PAP3 Probable plastid-lipid-associated protein 3, chloroplastic in Arabidopsis thaliana [O82291]

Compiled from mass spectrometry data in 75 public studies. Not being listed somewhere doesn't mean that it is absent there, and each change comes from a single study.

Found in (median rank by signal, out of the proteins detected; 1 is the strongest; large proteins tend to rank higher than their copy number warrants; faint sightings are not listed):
- shoot; #310 of 4100 (6 studies, 140 to 900)
- whole plant; #510 of 4600 (5 studies, 340 to 1100)
- dry seed; #430 of 2800 (1 study)
- leaf; #380 of 2100 (17 studies, middle half 310 to 560)
- seedling; #610 of 3800 (19 studies, middle half 420 to 850)
- seedling (Arabidopsis thaliana with Actinacidiphila bryophytorum); #510 of 2400 (1 study)
- seedling (Arabidopsis thaliana with Actinacidiphila cocklensis); #520 of 2400 (1 study)
- rosette; #590 of 2500 (5 studies, 260 to 1000)
- seed; #500 of 1400 (3 studies, 350 to 800)
- mature pollen; #1100 of 3700 (1 study)
- leaf epidermis; #1200 of 3700 (1 study)
- cell suspension culture; #1400 of 4800 (1 study)
- leaf trichomes; #630 of 940 (1 study)
- leaf epidermis (Arabidopsis thaliana with Fusarium graminearum); #1300 of 3600 (1 study)
- root; #1700 of 5700 (6 studies, 980 to 4500)
- cultured cells; #1400 of 3500 (3 studies, 1100 to 1600)

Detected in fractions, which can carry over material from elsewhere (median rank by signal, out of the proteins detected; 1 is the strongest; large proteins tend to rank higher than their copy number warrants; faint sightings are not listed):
- shoot, thylakoids; #98 of 2600 (1 study)
- chloroplasts; #99 of 2000 (2 studies, 60 to 140)
- leaf, thylakoid membranes; #120 of 1100 (3 studies)
- leaf, ammonium sulfate fraction; #200 of 1300 (1 study)
- leaf, chloroplasts; #240 of 1400 (1 study)
- seed, monosomes; #660 of 6300 (1 study)
- leaf, soluble fraction; #410 of 2000 (2 studies, 140 to 680)
- seed, polysomes; #700 of 5300 (1 study)
- leaf, cell wall; #610 of 2300 (1 study)
- cell suspension culture, soluble fraction; #1100 of 6000 (1 study)

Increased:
- leaves of hydroponically grown Arabidopsis thaliana plants carrying dexamethasone-inducible Agrobacterium ipt (DEX:IPT); cold (5 °C, 7 days) in the dark vs 20 °C at standard light, both with dexamethasone: 1.8×
- seeds of Arabidopsis thaliana Col-0; 48 h vs 26 h after imbibition: 1.6× (n=3)
- seeds of Arabidopsis thaliana Col-0; 72 h vs 48 h after imbibition: 1.9× (n=3)
- whole seedlings of Arabidopsis thaliana Col-0 grown 3 days in the dark; 72 h white light vs 0 h (etiolated): 1.9× (n=3)
- whole seedlings of Arabidopsis thaliana Col-0 grown 3 days in the dark; 96 h white light vs 0 h (etiolated): 1.9× (n=3)
- Arabidopsis thaliana cell suspension cultures; light-grown vs dark-grown: 2.1× (n=4)

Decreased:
- seedlings of Arabidopsis thaliana Col-0; gun1-101 clpc1 double mutant (20 days) vs wild type (11 days): 1.8× (n=3)
- seedlings of Arabidopsis thaliana Col-0; 150 mM NaCl for 2 days vs untreated, in Col-0: 1.7× (n=3)
- 6-day-old Arabidopsis thaliana Col-0 seedlings; lincomycin vs untreated, in Col-0: 3.8× (n=3)
- 6-day-old Arabidopsis thaliana gun1-102 mutant seedlings; lincomycin vs untreated, in gun1-102 mutant: 4.7× (n=3)

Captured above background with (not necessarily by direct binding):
- anti-GFP pull-downs from three-week-old Arabidopsis thaliana plants; SWP73B-YFP pull-down vs YFP-only control: 3× (n=6)
- anti-GFP pull-downs from three-week-old Arabidopsis thaliana plants; SWI3D-YFP pull-down vs YFP-only control: 4.3× (n=3)

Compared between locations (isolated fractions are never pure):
- Arabidopsis thaliana; purified trichomes vs trichome-depleted leaf: 5.7× lower (n=4)